**Receptor for retinol uptake STRA6 (STRA6), Homo sapiens [Q9BX79]**

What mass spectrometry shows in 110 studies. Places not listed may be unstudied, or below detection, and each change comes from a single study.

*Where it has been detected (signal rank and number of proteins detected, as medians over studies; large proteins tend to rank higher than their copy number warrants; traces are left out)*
* BE(2)-C cells — rank 970 of 5400 (2 studies, 520 to 1400)
* NBL-S cells — rank 930 of 3900 (1 study)
* SK-N-BE(2)-C cells — rank 1400 of 4700 (1 study)
* Capan-2 cells — rank 1500 of 4900 (1 study)
* NB1 cells — rank 2100 of 8300 (2 studies, 1300 to 2800)
* iPSC-derived podocytes — rank 1400 of 3400 (1 study)
* SW480 cells — rank 2400 of 7400 (6 studies, 1100 to 4800)
* iPSC-derived midbrain progenitor cells — rank 2400 of 6700 (1 study)
* BT-20 cells — rank 2700 of 8100 (1 study)
* SH-SY5Y cells — rank 2600 of 7100 (14 studies, middle half 1500 to 4600)
* choroid plexus organoids — rank 2600 of 6300 (1 study)
* pericytes — rank 2700 of 6500 (1 study)
* high-grade glioma — rank 2300 of 4600 (1 study)
* SK-N-BE(2) cells — rank 3000 of 7600 (1 study)
* brain organoids (Homo sapiens with Oropouche virus) — rank 2500 of 5200 (1 study)
* kidney — rank 2900 of 6400 (1 study)
* A549 cells — rank 3000 of 6900 (16 studies, middle half 2600 to 4100)
* placental villi (Homo sapiens with Zika virus) — rank 2100 of 3200 (1 study)
* retinal pigment epithelium — rank 3200 of 7100 (1 study)
* SW620 cells — rank 3200 of 7200 (2 studies, 2700 to 3700)
* A549 cells (Homo sapiens with Influenza A virus) — rank 3600 of 8800 (2 studies, 2800 to 4500)
* glioblastoma cells — rank 2200 of 3200 (1 study)
* kidney tubulointerstitium — rank 3400 of 6800 (1 study)
* pericytes (Homo sapiens with Human immunodeficiency virus 1 with Severe acute respiratory syndrome coronavirus 2) — rank 3400 of 6500 (1 study)
* pericytes (Homo sapiens with Severe acute respiratory syndrome coronavirus 2) — rank 3400 of 6500 (1 study)
* iPSC-derived cardiomyocytes — rank 4200 of 8800 (2 studies, 3600 to 4700)
* pancreatic cancer cells — rank 3500 of 5900 (2 studies, 2200 to 4800)
* lentoid bodies — rank 4300 of 8700 (1 study)
* SU.86.86 cells — rank 4100 of 7900 (1 study)
* bile duct — rank 3100 of 4600 (1 study)
* pancreatic tumor — rank 4100 of 7600 (1 study)
* D283 Med cells — rank 4700 of 9600 (1 study)
* PSN1 cells — rank 4600 of 8900 (1 study)
* A549-ACE2 cells (Homo sapiens with Severe acute respiratory syndrome-related coronavirus) — rank 3700 of 5700 (1 study)
* A549 cells (Homo sapiens with Human adenovirus C serotype 5) — rank 3600 of 5600 (1 study)
* hESC-derived organoids — rank 4100 of 7200 (1 study)
* A549-ACE2 cells (Homo sapiens with Severe acute respiratory syndrome coronavirus 2) — rank 3700 of 5700 (1 study)
* A549-ACE2 cells — rank 3700 of 5700 (1 study)
* MDA-MB-468 cells — rank 4700 of 8800 (2 studies, 4000 to 5400)
* A375 cells — rank 4000 of 5800 (3 studies, 1800 to 5200)
* cerebral organoids — rank 4600 of 7700 (2 studies, 3900 to 5400)
* H441 cells — rank 4700 of 7600 (1 study)
* iPSC-derived dopaminergic neurons — rank 5300 of 8800 (1 study)
* WM239A cells — rank 4800 of 7200 (1 study)
* embryoid bodies — rank 5800 of 8900 (1 study)
* SK-MEL-28 cells — rank 7300 of 11000 (1 study)

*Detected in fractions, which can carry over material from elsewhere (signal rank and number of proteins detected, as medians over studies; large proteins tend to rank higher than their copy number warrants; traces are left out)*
* NBL-S cells, plasma membrane — rank 63 of 4800 (1 study)
* SK-N-BE(2)-C cells, plasma membrane — rank 120 of 4900 (1 study)
* A549 cells, early endosomes (Homo sapiens with Influenza A virus) — rank 210 of 7400 (1 study)
* SH-SY5Y cells, cell surface — rank 160 of 2300 (1 study)
* A549 cells, late endosomes (Homo sapiens with Influenza A virus) — rank 310 of 7200 (1 study)
* Kelly cells, plasma membrane — rank 240 of 3400 (1 study)
* retinal pigment epithelium, mitochondria-enriched fraction — rank 350 of 4100 (1 study)
* SW480 cells, extracellular vesicles — rank 250 of 1600 (2 studies, 210 to 290)
* SH-SY5Y cells, plasma membrane — rank 720 of 4600 (1 study)
* EBV B lymphoblastoid cells, cell surface — rank 640 of 2700 (1 study)
* SH-SY5Y cells, mitochondria — rank 830 of 3000 (1 study)
* NGP cells, plasma membrane — rank 1200 of 5500 (1 study)
* neuroblastoma xenograft, plasma membrane — rank 1000 of 4300 (1 study)
* NB-EBC1 cells, plasma membrane — rank 1200 of 5000 (1 study)
* NLF cells, plasma membrane — rank 1100 of 4300 (1 study)
* glioblastoma cells, mitochondria-associated membranes — rank 1700 of 7500 (1 study)

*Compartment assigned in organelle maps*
* plasma membrane — A549 cells

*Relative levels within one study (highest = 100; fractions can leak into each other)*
* HCC70 cells 100, HCC1187 cells 51, HCC1937 cells 43, HCC1954 cells 35, down to HCC1569 cells 18
* SUM149PT cells 100, BT-20 cells 44, HCC38 cells 39, MDA-MB-157 cells 19, down to MCF7 cells 13
* MDA-MB-468 cells 100, HCC1937 cells 41, MDA-MB-231 cells 28, BT-549 cells 27, down to MDA-MB-453 cells 21
* EBV B lymphoblastoid cells cell surface 100
* RPMI-7951 cells 100, A375 cells 35, G-361 cells 22, SK-MEL-1 cells 18, down to SK-MEL-3 cells 1
* MOLT-13 cells 100, ALL-SIL cells 83, RPMI-8402 cells 67, P12-ICHIKAWA cells 57, down to 697 cells 3
* SU.86.86 cells 100, TT cells 27

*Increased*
* gefitinib (48 h) vs untreated, both with control siRNA [human A431 epidermoid carcinoma cells]: 1.8× (n=3)
* bleomycin (60 ug/mL, 72 h) vs DMSO control [human A549 lung adenocarcinoma cells]: 2× (n=5)
* dexamethasone (1 µM, 48 h) vs untreated [human A549 lung adenocarcinoma cells]: 2× (n=4)
* cisplatin vs dimethylformamide vehicle [human A549 lung carcinoma cells]: 1.7× (n=5)
* development group (neonates and infants) vs children and adults [brain microvessels isolated from post-mortem human cortex]: 41× (n=10)
* doxycycline-induced EWSR1-FLI1 knockdown vs untreated [human CHLA-10 Ewing sarcoma cells with doxycycline-inducible EWSR1-FLI1 shRNA]: 2.9× (n=3)
* LIN28B siRNA vs non-targeting control siRNA [human Daoy medulloblastoma cells]: 4× (n=3)
* embryoid body differentiation vs undifferentiated stem cells [embryoid bodies differentiated from human HS980 embryonic stem cells vs human HS980 embryonic stem cells]: 2× (n=3)
* 25 µM mitragynine (24 h) vs DMSO vehicle [human HT-29 colorectal adenocarcinoma cells]: 1.6× (n=5)
* 50 µM mitragynine (24 h) vs DMSO vehicle [human HT-29 colorectal adenocarcinoma cells]: 1.7× (n=5)
* day 17 of differentiation vs day 0 [human induced pluripotent stem cells differentiated into keratinocytes in culture]: 11× (n=5)
* day 9 of differentiation vs day 0 iPSCs [human Ff-I01 iPSCs differentiated into hepatocyte-like cells in 2D culture]: 1.9× (n=3)
* day 11 of differentiation vs day 0 iPSCs [human Ff-I01 iPSCs differentiated into hepatocyte-like cells in 2D culture]: 2.1× (n=3)
* pitavastatin (24 h) vs DMSO, in LacZ-expressing cells [chronically BRAF-inhibitor adapted human K029A melanoma cells]: 1.9× (n=3)
* HOTAIRM1 shRNA knockdown vs non-target shRNA [human LN-229 glioblastoma cells stably expressing shRNA]: 1.5× (n=4)
* co-culture with MDA-MB-231 cells (24 h, Transwell) vs culture alone [human MCF7 breast cancer cells]: 1.8× (n=3)
* doxycycline-induced EWSR1-FLI1 knockdown vs untreated [human POE Ewing sarcoma cells with doxycycline-inducible EWSR1-FLI1 shRNA]: 1.8× (n=3)
* retinoic acid in 10% FBS for 6 days vs undifferentiated [human SH-SY5Y neuroblastoma cells]: 3.1× (n=3)
* retinoic acid then retinoic acid plus TPA in 10% FBS for 6 days vs undifferentiated [human SH-SY5Y neuroblastoma cells]: 2.6× (n=3)
* retinoic acid in 3% FBS for 6 days vs undifferentiated [human SH-SY5Y neuroblastoma cells]: 2.8× (n=3)
* retinoic acid then retinoic acid plus TPA in 3% FBS for 6 days vs undifferentiated [human SH-SY5Y neuroblastoma cells]: 2.2× (n=3)
* differentiation for 10 days vs undifferentiated, wild type [human SH-SY5Y neuroblastoma cells]: quantified only in WT differentiated 10 (n=3)

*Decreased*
* BRAF inhibitor-resistant vs sensitive A375 cells [human A375 melanoma cells]: quantified only in Sensitive (n=3)
* BRAF-inhibitor-resistant A375R vs parental A375, both DMSO-treated [BRAF-inhibitor-resistant human A375R melanoma cells selected with PLX4032 vs human A375 melanoma cells]: quantified only in A375 DMSO (n=4)
* NS1 G184R vs NS1 G184 virus (dsRNA-binding mutant, F103/M106 background) [human A549 cells]: 2.1× (n=6)
* passage 0 vs day 17 of differentiation [human induced pluripotent stem cells differentiated into keratinocytes in culture]: quantified only in Day 17 (n=5)
* day 18 vs day 14 of differentiation [iPSC-derived human kidney organoids, cellular fraction]: 5× (n=3)
* JNJ-64619178 plus indisulam (96 h) vs DMSO [human PSN1 pancreatic cancer cells]: 2.3× (n=8)
* 12 h after enzymatic dissociation vs undissociated monolayer [human induced pluripotent stem cell-derived retinal pigment epithelium monolayers]: 1.7× (n=3)
* 48 h after enzymatic dissociation vs undissociated monolayer [human induced pluripotent stem cell-derived retinal pigment epithelium monolayers]: 1.6× (n=3)
* differentiated vs undifferentiated, wild type [human SH-SY5Y neuroblastoma cells]: 2.6× (n=3)
* SW620 vs SW480 cells [human SW620 colorectal adenocarcinoma cells vs human SW480 colorectal adenocarcinoma cells]: 1.8× (n=3)
* lytic reactivation vs latent, both UV-crosslinked [XRNAX interphase extracts from KSHV-infected human TREx-BCBL1-RTA cells]: quantified only in latent UV (n=2)

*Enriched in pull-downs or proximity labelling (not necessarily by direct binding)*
* HA-SARS-CoV-2 NSP6 pull-down vs control pull-down [anti-HA pull-downs from human A549 cells expressing HA-tagged viral proteins]: quantified only in SARS2 NSP6 (n=4)
* CD9-TurboID vs cytosolic TurboID, 60 min biotin [streptavidin pull-downs of biotinylated proteins from CD9-knockout human A549 lung epithelial cells]: quantified only in CD9 uninfected 60 min (n=3)
* CD9-TurboID vs cytosolic TurboID, 240 min biotin [streptavidin pull-downs of biotinylated proteins from CD9-knockout human A549 lung epithelial cells]: quantified only in CD9 uninfected 240 min (n=3)
* x-alk-TA probe with UV vs without UV [neutravidin pull-downs of clicked probe-labeled proteins from human epithelial cancer cells]: 6.1× (n=4)
* Ac4GalNAz-labelled pull-down vs vehicle (DMSO) pull-down [streptavidin pull-downs of newly synthesized extracellular matrix proteins from human NCI-H358 lung carcinoma cell tumoroids]: quantified only in tumoroid Ac4GalNAz (n=4)

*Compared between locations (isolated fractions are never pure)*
* nucleus vs cytosol [human neural stem cells]: 2.1× higher (n=4)
* RS4;11 B-ALL cells vs EBV B lymphoblastoid cells [Homo sapiens cell surface]: quantified only in EBV B cells (n=3)
* small extracellular vesicles vs cell lysate [human SW480 colorectal cancer cells]: 30× higher (n=3)
* large extracellular vesicles vs cell lysate [human SW480 colorectal cancer cells]: 41× higher (n=3)
* small membrane-bound remnants vs cell lysate [human SW480 colorectal cancer cells]: 18× higher (n=3)
* small extracellular vesicles vs cell lysate [human SW620 colorectal cancer cells]: 13× higher (n=3)
* large extracellular vesicles vs cell lysate [human SW620 colorectal cancer cells]: 14× higher (n=3)
* small membrane-bound remnants vs cell lysate [human SW620 colorectal cancer cells]: 6.2× higher (n=3)
* extracellular vesicles vs whole cell lysate [Homo sapiens trophectoderm stem cells]: quantified only in EVs (n=6)

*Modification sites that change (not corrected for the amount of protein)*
* S605 phosphorylation (Q9BX79): 10% serum (10 min) vs untreated [human ML-1 cells]: 2.6× higher (n=4)
* S605 phosphorylation (Q9BX79): NGF for 10 min vs unstimulated [human SH-SY5Y neuroblastoma cells stably expressing TrkA]: 4.4× higher (n=3)
* S623 phosphorylation (Q9BX79): 10% serum (10 min) vs untreated [human ML-1 cells]: 1.5× higher (n=4)
* T620 phosphorylation (Q9BX79): 10% serum (10 min) vs untreated [human ML-1 cells]: 45× lower (n=4)